**NCU02539, DNA helicase in Neurospora crassa**

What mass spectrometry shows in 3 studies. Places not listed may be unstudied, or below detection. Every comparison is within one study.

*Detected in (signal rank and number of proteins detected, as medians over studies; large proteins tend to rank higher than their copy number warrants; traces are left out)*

* mycelium [rank 1600 of 3600 (1 study)]
* cultured cells [rank 2000 of 3200 (2 studies, 1600 to 2400)]
* conidia [rank 2200 of 3600 (1 study)]